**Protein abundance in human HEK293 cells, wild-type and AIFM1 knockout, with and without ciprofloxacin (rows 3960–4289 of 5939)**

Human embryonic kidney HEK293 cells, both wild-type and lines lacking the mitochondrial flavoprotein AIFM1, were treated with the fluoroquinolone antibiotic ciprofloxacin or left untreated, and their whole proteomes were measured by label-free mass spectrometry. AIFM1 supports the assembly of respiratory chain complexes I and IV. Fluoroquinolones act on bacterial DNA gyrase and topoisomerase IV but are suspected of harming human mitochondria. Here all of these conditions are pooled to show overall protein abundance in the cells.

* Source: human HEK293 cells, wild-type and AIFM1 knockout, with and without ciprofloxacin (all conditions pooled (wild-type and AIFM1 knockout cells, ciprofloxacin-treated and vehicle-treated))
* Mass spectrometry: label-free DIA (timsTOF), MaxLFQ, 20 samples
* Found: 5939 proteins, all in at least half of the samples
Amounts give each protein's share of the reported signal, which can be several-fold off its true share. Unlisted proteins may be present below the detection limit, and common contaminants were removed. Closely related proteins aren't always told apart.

* APPL2 – DCC-interacting protein 13-beta; 30 ppm
* SIPA1L2 – Signal-induced proliferation-associated 1-like protein 2; 30 ppm
* YIF1B – Protein YIF1B; 30 ppm
* DIPK2A – Divergent protein kinase domain 2A; 30 ppm
* FARP1 – FERM, ARHGEF and pleckstrin domain-containing protein 1; 30 ppm
* SRI – Sorcin; 30 ppm
* OSBPL2 – Oxysterol-binding protein-related protein 2; 30 ppm
* FBXW11 – F-box/WD repeat-containing protein 11; 30 ppm
* SMOC1 – SPARC-related modular calcium-binding protein 1; 30 ppm
* DNM1 – Dynamin-1; 30 ppm
* WDR55 – WD repeat-containing protein 55; 30 ppm
* KIF23 – Kinesin-like protein KIF23; 30 ppm
* NUBPL – Iron-sulfur cluster transfer protein NUBPL; 30 ppm
* TANGO6 – Transport and Golgi organization protein 6 homolog; 30 ppm
* MTO1 – 5-taurinomethyluridine-[tRNA] synthase subunit MTO1, mitochondrial; 30 ppm
* HIRA – Protein HIRA; 30 ppm
* TSC1 – Hamartin; 30 ppm
* CEP350 – Centrosome-associated protein 350; 30 ppm
* MAP7D3 – MAP7 domain-containing protein 3; 30 ppm
* RRS1 – Ribosome biogenesis regulatory protein homolog; 30 ppm
* RFX1 – MHC class II regulatory factor RFX1; 30 ppm
* ABL2 – Tyrosine-protein kinase ABL2; 30 ppm
* CHKA – Choline kinase alpha; 30 ppm
* CARMIL1 – F-actin-uncapping protein LRRC16A; 30 ppm
* ANKS1A – Ankyrin repeat and SAM domain-containing protein 1A; 30 ppm
* PRCP – Lysosomal Pro-X carboxypeptidase; 30 ppm
* PDF – Peptide deformylase, mitochondrial; 30 ppm
* ISCA1 – Iron-sulfur cluster assembly 1 homolog, mitochondrial; 30 ppm
* SPRYD3 – SPRY domain-containing protein 3; 30 ppm
* TATDN1 – Deoxyribonuclease TATDN1; 29 ppm
* SKA3 – Spindle and kinetochore-associated protein 3; 29 ppm
* VPS33A – Vacuolar protein sorting-associated protein 33A; 29 ppm
* SNUPN – Snurportin-1; 29 ppm
* KBTBD7 – Kelch repeat and BTB domain-containing protein 7; 29 ppm
* POLE2 – DNA polymerase epsilon subunit 2; 29 ppm
* C4A – Complement C4-A; 29 ppm
* UNK – RING finger protein unkempt homolog; 29 ppm
* KDSR – 3-ketodihydrosphingosine reductase; 29 ppm
* DDX12P – Putative ATP-dependent DNA helicase DDX12; 29 ppm
* C17orf75 – Protein Njmu-R1; 29 ppm
* UNC13B – Protein unc-13 homolog B; 29 ppm
* DVL1 – Segment polarity protein dishevelled homolog DVL-1; 29 ppm
* COPS8 – COP9 signalosome complex subunit 8; 29 ppm
* MOSPD2 – Motile sperm domain-containing protein 2; 29 ppm
* SNX17 – Sorting nexin-17; 29 ppm
* NDUFAF1 – Complex I intermediate-associated protein 30, mitochondrial; 29 ppm
* MADD – MAP kinase-activating death domain protein; 29 ppm
* EEA1 – Early endosome antigen 1; 29 ppm
* CAMSAP1 – Calmodulin-regulated spectrin-associated protein 1; 29 ppm
* GET1 – Guided entry of tail-anchored proteins factor 1; 29 ppm
* DTNA – Dystrobrevin alpha; 29 ppm
* CABLES1 – CDK5 and ABL1 enzyme substrate 1; 29 ppm
* REPIN1 – DNA-binding protein REPIN1; 29 ppm
* RNF31 – E3 ubiquitin-protein ligase RNF31; 29 ppm
* C11orf68 – UPF0696 protein C11orf68; 29 ppm
* TGFBRAP1 – Transforming growth factor-beta receptor-associated protein 1; 29 ppm
* ATL3 – Atlastin-3; 29 ppm
* DGKA – Diacylglycerol kinase alpha; 29 ppm
* PARL – Presenilin-associated rhomboid-like protein, mitochondrial; 29 ppm
* E2F4 – Transcription factor E2F4; 29 ppm
* TTL – Tubulin--tyrosine ligase; 29 ppm
* GOLGA7 – Golgin subfamily A member 7; 29 ppm
* FLNC – Filamin-C; 29 ppm
* VPS50 – Syndetin; 29 ppm
* LDLR – Low-density lipoprotein receptor; 29 ppm
* GRB10 – Growth factor receptor-bound protein 10; 29 ppm
* RACGAP1 – Rac GTPase-activating protein 1; 29 ppm
* ECT2 – Protein ECT2; 29 ppm
* MRPL41 – Large ribosomal subunit protein mL41; 29 ppm
* CBX5 – Chromobox protein homolog 5; 29 ppm
* RPS6KA4 – Ribosomal protein S6 kinase alpha-4; 29 ppm
* PDP1 – [Pyruvate dehydrogenase [acetyl-transferring]]-phosphatase 1, mitochondrial; 29 ppm
* TMEM106B – Transmembrane protein 106B; 29 ppm
* KAT14 – Cysteine-rich protein 2-binding protein; 29 ppm
* CLN5 – Bis(monoacylglycero)phosphate synthase CLN5; 29 ppm
* LIN9 – Protein lin-9 homolog; 29 ppm
* CD276 – CD276 antigen; 29 ppm
* BUB1 – Mitotic checkpoint serine/threonine-protein kinase BUB1; 29 ppm
* LPIN3 – Phosphatidate phosphatase LPIN3; 29 ppm
* HSPBP1 – Hsp70-binding protein 1; 29 ppm
* CLSPN – Claspin; 29 ppm
* NEURL4 – Neuralized-like protein 4; 29 ppm
* USP34 – Ubiquitin carboxyl-terminal hydrolase 34; 29 ppm
* DNAJC9 – DnaJ homolog subfamily C member 9; 29 ppm
* MAD2L1BP – MAD2L1-binding protein; 29 ppm
* DDX31 – ATP-dependent DNA helicase DDX31; 29 ppm
* IGF1R – Insulin-like growth factor 1 receptor; 29 ppm
* VPS39 – Vam6/Vps39-like protein; 29 ppm
* PLD2 – Phospholipase D2; 29 ppm
* KIF5A – Kinesin heavy chain isoform 5A; 28 ppm
* PTGR2 – Prostaglandin reductase 2; 28 ppm
* RNF10 – E3 ubiquitin-protein ligase RNF10; 28 ppm
* SLC25A16 – Solute carrier family 25 member 16; 28 ppm
* STAU2 – Double-stranded RNA-binding protein Staufen homolog 2; 28 ppm
* NUBP1 – Cytosolic Fe-S cluster assembly factor NUBP1; 28 ppm
* USP32 – Ubiquitin carboxyl-terminal hydrolase 32; 28 ppm
* BRD8 – Bromodomain-containing protein 8; 28 ppm
* COX6C – Cytochrome c oxidase subunit 6C; 28 ppm
* ABCC5 – ATP-binding cassette sub-family C member 5; 28 ppm
* TCEA1 – Transcription elongation factor A protein 1; 28 ppm
* STX18 – Syntaxin-18; 28 ppm
* WASH6P – WAS protein family homolog 6; 28 ppm
* CTNNA1 – Catenin alpha-1; 28 ppm
* MFSD3 – Major facilitator superfamily domain-containing protein 3; 28 ppm
* RNF113A – E3 ubiquitin-protein ligase RNF113A; 28 ppm
* DNASE2 – Deoxyribonuclease-2-alpha; 28 ppm
* KATNA1 – Katanin p60 ATPase-containing subunit A1; 28 ppm
* MRPL44 – Large ribosomal subunit protein mL44; 28 ppm
* LONP2 – Lon protease homolog 2, peroxisomal; 28 ppm
* FANCA – Fanconi anemia group A protein; 28 ppm
* DGKZ – Diacylglycerol kinase zeta; 28 ppm
* PKP2 – Plakophilin-2; 28 ppm
* KIRREL1 – Kin of IRRE-like protein 1; 28 ppm
* CTSL – Procathepsin L; 28 ppm
* RNASEH2A – Ribonuclease H2 subunit A; 28 ppm
* ETNK1 – Ethanolamine kinase 1; 28 ppm
* DNPH1 – 5-hydroxymethyl-dUMP N-hydrolase; 28 ppm
* PDZD8 – PDZ domain-containing protein 8; 28 ppm
* USP8 – Ubiquitin carboxyl-terminal hydrolase 8; 28 ppm
* RNF214 – RING finger protein 214; 28 ppm
* PHLDB3 – Pleckstrin homology-like domain family B member 3; 28 ppm
* CGN – Cingulin; 28 ppm
* ATP1A3 – Sodium/potassium-transporting ATPase subunit alpha-3; 28 ppm
* FIRRM – FIGNL1-interacting regulator of recombination and mitosis; 28 ppm
* YJU2 – Splicing factor YJU2; 28 ppm
* ZBTB21 – Zinc finger and BTB domain-containing protein 21; 28 ppm
* INTS10 – Integrator complex subunit 10; 28 ppm
* ARMCX3 – Armadillo repeat-containing X-linked protein 3; 28 ppm
* LGALS3BP – Galectin-3-binding protein; 28 ppm
* ATM – Serine-protein kinase ATM; 28 ppm
* SNX7 – Sorting nexin-7; 28 ppm
* SYMPK – Symplekin; 28 ppm
* SNRPA1 – U2 small nuclear ribonucleoprotein A'; 28 ppm
* SLC25A46 – Mitochondrial outer membrane protein SLC25A46; 28 ppm
* TPBG – Trophoblast glycoprotein; 28 ppm
* PTPRG – Receptor-type tyrosine-protein phosphatase gamma; 28 ppm
* GPC4 – Glypican-4; 28 ppm
* PEX7 – Peroxisomal targeting signal 2 receptor; 28 ppm
* TMLHE – Trimethyllysine dioxygenase, mitochondrial; 28 ppm
* FNDC3B – Fibronectin type III domain-containing protein 3B; 28 ppm
* MTMR1 – Phosphatidylinositol-3-phosphate phosphatase MTMR1; 28 ppm
* CARS2 – Probable cysteine--tRNA ligase, mitochondrial; 28 ppm
* KMT2C – Histone-lysine N-methyltransferase 2C; 28 ppm
* SERPINF1 – Pigment epithelium-derived factor; 28 ppm
* C1orf198 – Uncharacterized protein C1orf198; 28 ppm
* ITFG2 – KICSTOR complex protein ITFG2; 28 ppm
* PHF10 – PHD finger protein 10; 28 ppm
* LRP1 – Prolow-density lipoprotein receptor-related protein 1; 28 ppm
* EVI5 – Ecotropic viral integration site 5 protein homolog; 28 ppm
* STXBP2 – Syntaxin-binding protein 2; 28 ppm
* ENGASE – Cytosolic endo-beta-N-acetylglucosaminidase; 28 ppm
* COX11 – Cytochrome c oxidase assembly protein COX11, mitochondrial; 27 ppm
* N4BP2 – NEDD4-binding protein 2; 27 ppm
* TRIM3 – Tripartite motif-containing protein 3; 27 ppm
* CAMSAP3 – Calmodulin-regulated spectrin-associated protein 3; 27 ppm
* GPATCH2 – G patch domain-containing protein 2; 27 ppm
* HEATR5A – HEAT repeat-containing protein 5A; 27 ppm
* SH3BP1 – SH3 domain-binding protein 1; 27 ppm
* PXN – Paxillin; 27 ppm
* CHD7 – Chromodomain-helicase-DNA-binding protein 7; 27 ppm
* PFDN1 – Prefoldin subunit 1; 27 ppm
* PNPO – Pyridoxine-5'-phosphate oxidase; 27 ppm
* B4GALT7 – Beta-1,4-galactosyltransferase 7; 27 ppm
* UTP18 – U3 small nucleolar RNA-associated protein 18 homolog; 27 ppm
* KDM4B – Lysine-specific demethylase 4B; 27 ppm
* DMD – Dystrophin; 27 ppm
* BTBD10 – BTB/POZ domain-containing protein 10; 27 ppm
* RMND1 – Required for meiotic nuclear division protein 1 homolog; 27 ppm
* NEU1 – Sialidase-1; 27 ppm
* VPS72 – Vacuolar protein sorting-associated protein 72 homolog; 27 ppm
* WFS1 – Wolframin; 27 ppm
* RBL1 – Retinoblastoma-like protein 1; 27 ppm
* GALNT11 – Polypeptide N-acetylgalactosaminyltransferase 11; 27 ppm
* HMMR – Hyaluronan mediated motility receptor; 27 ppm
* ZBTB40 – Zinc finger and BTB domain-containing protein 40; 27 ppm
* UFC1 – Ubiquitin-fold modifier-conjugating enzyme 1; 27 ppm
* GTF3C6 – General transcription factor 3C polypeptide 6; 27 ppm
* STX4 – Syntaxin-4; 27 ppm
* STK38L – Serine/threonine-protein kinase 38-like; 27 ppm
* KLHL9 – Kelch-like protein 9; 27 ppm
* MAPRE1 – Microtubule-associated protein RP/EB family member 1; 27 ppm
* TRIM27 – Zinc finger protein RFP; 27 ppm
* CRTC1 – CREB-regulated transcription coactivator 1; 27 ppm
* ARID3A – AT-rich interactive domain-containing protein 3A; 27 ppm
* SCD5 – Stearoyl-CoA desaturase 5; 27 ppm
* MAP4K5 – Mitogen-activated protein kinase kinase kinase kinase 5; 27 ppm
* MED25 – Mediator of RNA polymerase II transcription subunit 25; 27 ppm
* WRN – Bifunctional 3'-5' exonuclease/ATP-dependent helicase WRN; 27 ppm
* ATP7A – Copper-transporting ATPase 1; 27 ppm
* NDRG2 – Protein NDRG2; 27 ppm
* KANK2 – KN motif and ankyrin repeat domain-containing protein 2; 27 ppm
* LRFN1 – Leucine-rich repeat and fibronectin type III domain-containing protein 1; 27 ppm
* NAA25 – N-alpha-acetyltransferase 25, NatB auxiliary subunit; 27 ppm
* OIP5 – Protein Mis18-beta; 27 ppm
* PAWR – PRKC apoptosis WT1 regulator protein; 27 ppm
* SPON1 – Spondin-1; 27 ppm
* GPCPD1 – Glycerophosphocholine phosphodiesterase GPCPD1; 27 ppm
* DNAAF2 – Protein kintoun; 27 ppm
* TMEM223 – Transmembrane protein 223; 27 ppm
* GCHFR – GTP cyclohydrolase 1 feedback regulatory protein; 27 ppm
* SLC1A3 – Excitatory amino acid transporter 1; 27 ppm
* ATG4C – Cysteine protease ATG4C; 27 ppm
* CHAC2 – Glutathione-specific gamma-glutamylcyclotransferase 2; 27 ppm
* ARHGAP10 – Rho GTPase-activating protein 10; 27 ppm
* GPS1 – COP9 signalosome complex subunit 1; 27 ppm
* SLAIN1 – SLAIN motif-containing protein 1; 27 ppm
* DNAJC6 – Auxilin; 27 ppm
* MTG1 – Mitochondrial ribosome-associated GTPase 1; 27 ppm
* DPH1 – 2-(3-amino-3-carboxypropyl)histidine synthase subunit 1; 27 ppm
* LCMT1 – Leucine carboxyl methyltransferase 1; 27 ppm
* MRPS9 – Small ribosomal subunit protein uS9m; 26 ppm
* MED13 – Mediator of RNA polymerase II transcription subunit 13; 26 ppm
* UBE2T – Ubiquitin-conjugating enzyme E2 T; 26 ppm
* EIF3M – Eukaryotic translation initiation factor 3 subunit M; 26 ppm
* ABTB3 – Ankyrin repeat- and BTB/POZ domain-containing protein 3; 26 ppm
* EEF2KMT – Protein-lysine N-methyltransferase EEF2KMT; 26 ppm
* PTPN9 – Tyrosine-protein phosphatase non-receptor type 9; 26 ppm
* TP53RK – EKC/KEOPS complex subunit TP53RK; 26 ppm
* KCTD15 – BTB/POZ domain-containing protein KCTD15; 26 ppm
* NUDT19 – Acyl-coenzyme A diphosphatase NUDT19; 26 ppm
* SHTN1 – Shootin-1; 26 ppm
* TOMM20 – Mitochondrial import receptor subunit TOM20 homolog; 26 ppm
* PPP1R13L – RelA-associated inhibitor; 26 ppm
* FBXO30 – F-box only protein 30; 26 ppm
* SIMC1 – SUMO-interacting motif-containing protein 1; 26 ppm
* MRC2 – C-type mannose receptor 2; 26 ppm
* FPGS – Folylpolyglutamate synthase, mitochondrial; 26 ppm
* HOMER2 – Homer protein homolog 2; 26 ppm
* ANKLE2 – Ankyrin repeat and LEM domain-containing protein 2; 26 ppm
* ANO10 – Anoctamin-10; 26 ppm
* ZNF316 – Zinc finger protein 316; 26 ppm
* GON4L – GON-4-like protein; 26 ppm
* RPP38 – Ribonuclease P protein subunit p38; 26 ppm
* FBXO4 – F-box only protein 4; 26 ppm
* ABCB8 – Mitochondrial potassium channel ATP-binding subunit; 26 ppm
* RFWD3 – E3 ubiquitin-protein ligase RFWD3; 26 ppm
* MAP2K6 – Dual specificity mitogen-activated protein kinase kinase 6; 26 ppm
* INTS4 – Integrator complex subunit 4; 26 ppm
* DMAP1 – DNA methyltransferase 1-associated protein 1; 26 ppm
* CAST – Calpastatin; 26 ppm
* PHF3 – PHD finger protein 3; 26 ppm
* CBX1 – Chromobox protein homolog 1; 26 ppm
* NUDT12 – NAD-capped RNA hydrolase NUDT12; 26 ppm
* C9orf72 – Guanine nucleotide exchange factor C9orf72; 26 ppm
* INSR – Insulin receptor; 26 ppm
* COPE – Coatomer subunit epsilon; 26 ppm
* MAX – Protein max; 26 ppm
* PDLIM3 – PDZ and LIM domain protein 3; 26 ppm
* CDC25C – M-phase inducer phosphatase 3; 26 ppm
* IRGQ – Immunity-related GTPase family Q protein; 26 ppm
* TAF1C – TATA box-binding protein-associated factor RNA polymerase I subunit C; 26 ppm
* PITPNA – Phosphatidylinositol transfer protein alpha isoform; 26 ppm
* DCTN6 – Dynactin subunit 6; 26 ppm
* SH3BP4 – SH3 domain-binding protein 4; 26 ppm
* SCYL3 – Protein-associating with the carboxyl-terminal domain of ezrin; 26 ppm
* CRBN – Protein cereblon; 26 ppm
* RERE – Arginine-glutamic acid dipeptide repeats protein; 26 ppm
* MED24 – Mediator of RNA polymerase II transcription subunit 24; 26 ppm
* MELK – Maternal embryonic leucine zipper kinase; 26 ppm
* AK4 – Adenylate kinase 4, mitochondrial; 26 ppm
* TRMT61B – tRNA (adenine(58)-N(1))-methyltransferase, mitochondrial; 26 ppm
* TEX2 – Testis-expressed protein 2; 26 ppm
* TFDP1 – Transcription factor Dp-1; 26 ppm
* ALG9 – Alpha-1,2-mannosyltransferase ALG9; 26 ppm
* CHAF1A – Chromatin assembly factor 1 subunit A; 26 ppm
* C3orf38 – Uncharacterized protein C3orf38; 25 ppm
* PTPN14 – Tyrosine-protein phosphatase non-receptor type 14; 25 ppm
* VAV2 – Guanine nucleotide exchange factor VAV2; 25 ppm
* CYP2S1 – Cytochrome P450 2S1; 25 ppm
* UBR3 – E3 ubiquitin-protein ligase UBR3; 25 ppm
* CSTF3 – Cleavage stimulation factor subunit 3; 25 ppm
* DAAM1 – Disheveled-associated activator of morphogenesis 1; 25 ppm
* ESS2 – Splicing factor ESS-2 homolog; 25 ppm
* CYBC1 – Cytochrome b-245 chaperone 1; 25 ppm
* B3GALT6 – Beta-1,3-galactosyltransferase 6; 25 ppm
* URB1 – Nucleolar pre-ribosomal-associated protein 1; 25 ppm
* SOAT1 – Sterol O-acyltransferase 1; 25 ppm
* FBXW9 – F-box/WD repeat-containing protein 9; 25 ppm
* MTX3 – Metaxin-3; 25 ppm
* SRGAP1 – SLIT-ROBO Rho GTPase-activating protein 1; 25 ppm
* DPH7 – Diphthine methyltransferase; 25 ppm
* ALS2 – Alsin; 25 ppm
* RAB39B – Ras-related protein Rab-39B; 25 ppm
* ALG3 – Dol-P-Man:Man(5)GlcNAc(2)-PP-Dol alpha-1,3-mannosyltransferase; 25 ppm
* SELENBP1 – Methanethiol oxidase; 25 ppm
* SCLY – Selenocysteine lyase; 25 ppm
* MSMO1 – Methylsterol monooxygenase 1; 25 ppm
* MINK1 – Misshapen-like kinase 1; 25 ppm
* CUX1 – Protein CASP; 25 ppm
* POLR3D – DNA-directed RNA polymerase III subunit RPC4; 25 ppm
* MGAT1 – Alpha-1,3-mannosyl-glycoprotein 2-beta-N-acetylglucosaminyltransferase; 25 ppm
* MYO9A – Unconventional myosin-IXa; 25 ppm
* HPS5 – BLOC-2 complex member HPS5; 25 ppm
* VIPAS39 – Spermatogenesis-defective protein 39 homolog; 25 ppm
* VEZT – Vezatin; 25 ppm
* PIK3C2B – Phosphatidylinositol 4-phosphate 3-kinase C2 domain-containing subunit beta; 25 ppm
* IMPACT – Protein IMPACT; 25 ppm
* F11R – Junctional adhesion molecule A; 25 ppm
* CEP43 – Centrosomal protein 43; 25 ppm
* TYW1 – S-adenosyl-L-methionine-dependent tRNA 4-demethylwyosine synthase TYW1; 25 ppm
* SLC25A26 – Mitochondrial S-adenosylmethionine carrier protein; 25 ppm
* SIX4 – Homeobox protein SIX4; 25 ppm
* GNAQ – Guanine nucleotide-binding protein G(q) subunit alpha; 25 ppm
* HOXB9 – Homeobox protein Hox-B9; 25 ppm
* MITD1 – MIT domain-containing protein 1; 25 ppm
* CERS1 – Ceramide synthase 1; 25 ppm
* CLTCL1 – Clathrin heavy chain 2; 25 ppm
* WASHC4 – WASH complex subunit 4; 25 ppm
* ZBTB11 – Zinc finger and BTB domain-containing protein 11; 25 ppm
* ZEB1 – Zinc finger E-box-binding homeobox 1; 25 ppm
* FKBP7 – Peptidyl-prolyl cis-trans isomerase FKBP7; 25 ppm
* RAB28 – Ras-related protein Rab-28; 25 ppm
* ZKSCAN1 – Zinc finger protein with KRAB and SCAN domains 1; 25 ppm
* PNKP – Bifunctional polynucleotide phosphatase/kinase; 25 ppm
* NADK – NAD kinase; 25 ppm
* MICU1 – Calcium uptake protein 1, mitochondrial; 25 ppm
* CLSTN1 – Calsyntenin-1; 25 ppm
* DYNC2LI1 – Cytoplasmic dynein 2 light intermediate chain 1; 25 ppm
* PRKCH – Protein kinase C eta type; 25 ppm
* TSR3 – 18S rRNA aminocarboxypropyltransferase; 25 ppm
* STX5 – Syntaxin-5; 25 ppm
* SPIN1 – Spindlin-1; 25 ppm
* SPINDOC – Spindlin interactor and repressor of chromatin-binding protein; 25 ppm
* MFSD1 – Lysosomal dipeptide transporter MFSD1; 25 ppm
* ASF1B – Histone chaperone ASF1B; 25 ppm
* RBPJ – Recombining binding protein suppressor of hairless; 25 ppm
* MRPL18 – Large ribosomal subunit protein uL18m; 24 ppm
* BBS1 – BBSome complex member BBS1; 24 ppm
* CNNM4 – Metal transporter CNNM4; 24 ppm
* RAB11FIP5 – Rab11 family-interacting protein 5; 24 ppm